Title: Bos taurus Hexokinase (HK2) [E1BME6]

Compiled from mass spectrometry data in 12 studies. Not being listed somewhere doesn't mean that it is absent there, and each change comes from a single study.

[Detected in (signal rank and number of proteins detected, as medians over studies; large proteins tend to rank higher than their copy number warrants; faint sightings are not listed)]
  blastocyst  no. 330 of 2200 (2 studies, 300 to 360)
  cumulus cells  no. 540 of 2100 (1 study)
  MDBK cells (Bos taurus with Caprine alphaherpesvirus 1)  no. 720 of 3100 (1 study)
  endometrial epithelial cells  no. 530 of 1700 (1 study)
  MDBK cells  no. 750 of 3100 (1 study)
  oocytes  no. 320 of 560 (1 study)
  cerebral cortex  no. 660 of 1200 (1 study)
  myoblasts  no. 1500 of 4800 (1 study)
  8-12 cell embryo  no. 970 of 1600 (1 study)
  submandibular gland  no. 2100 of 3100 (1 study)
  testis  no. 2600 of 4400 (1 study)
  arcuate nucleus  no. 2900 of 4300 (1 study)

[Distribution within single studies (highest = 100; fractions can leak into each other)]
  blastocyst 100, 8-12 cell embryo 21, 4-6 cell embryo 10

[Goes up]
  blastocyst vs 8-12 cell stage — pools of 4 in vivo-developed embryos from Holstein donor cows — quantified only in blastocyst (n=4)